**ppm1ba Protein phosphatase 1B in Danio rerio**

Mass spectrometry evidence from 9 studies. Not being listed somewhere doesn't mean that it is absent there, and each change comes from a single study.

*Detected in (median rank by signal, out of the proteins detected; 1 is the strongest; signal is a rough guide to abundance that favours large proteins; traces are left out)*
* sperm	#110 of 4700 (1 study)
* ventricle	#1000 of 5000 (1 study)
* atrium	#1000 of 5300 (1 study)
* testis	#580 of 1100 (1 study)
* liver	#1300 of 5200 (1 study)
* PAC2 cells	#1500 of 6400 (1 study)
* heart	#790 of 1200 (1 study)
* eye	#1600 of 2700 (1 study)
* larval trunk	#3500 of 6800 (1 study)

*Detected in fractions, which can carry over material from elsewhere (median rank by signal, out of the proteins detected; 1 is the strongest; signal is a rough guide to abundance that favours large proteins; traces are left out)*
* lens, cortex	#400 of 1600 (1 study)